Sus scrofa CLYBL Citramalyl-CoA lyase

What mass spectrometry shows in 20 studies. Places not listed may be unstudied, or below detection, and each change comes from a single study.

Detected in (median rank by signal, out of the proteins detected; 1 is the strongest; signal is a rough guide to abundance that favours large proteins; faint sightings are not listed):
• sperm: no. 550 of 1700 (1 study)
• anterior pituitary cells: no. 1100 of 6400 (1 study)
• right atrium: no. 1100 of 5200 (1 study)
• left atrium: no. 1200 of 5200 (1 study)
• sperm: no. 630 of 1500 (2 studies, 610 to 650)
• cerebral cortex: no. 1100 of 4600 (1 study)
• left ventricle: no. 1200 of 5000 (1 study)
• right ventricle: no. 1200 of 5000 (1 study)
• caudate nucleus: no. 1200 of 5100 (1 study)
• kidney: no. 1100 of 3300 (1 study)
• liver: no. 1200 of 3700 (2 studies, 730 to 1600)
• heart: no. 910 of 1400 (1 study)
• longissimus dorsi muscle: no. 1800 of 5100 (1 study)
• heart: no. 1300 of 2400 (1 study)
• heart left ventricle: no. 1700 of 3500 (1 study)
• pancreas: no. 2500 of 6500 (2 studies, 2200 to 2800)
• granulosa cells: no. 2200 of 4300 (1 study)
• pituitary gland: no. 2900 of 6400 (1 study)
• skeletal muscle: no. 2000 of 3000 (1 study)
• endometrium: no. 2800 of 5100 (1 study)
• pancreatic ductal organoids: no. 3800 of 8300 (1 study)

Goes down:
• longissimus dorsi muscle of large-body Lijiang pigs; 6 months vs 0 months old, large-body Lijiang pigs: 1.6x (n=3)
• longissimus dorsi muscle of small-body Lijiang pigs; 6 months vs 0 months old, small-body Lijiang pigs: 2.2x (n=3)
• skeletal muscle (tibialis cranialis) of 3.5-month-old pigs; Duchenne muscular dystrophy model (DMD exon 52 deletion) vs wild type: 2.5x (n=3)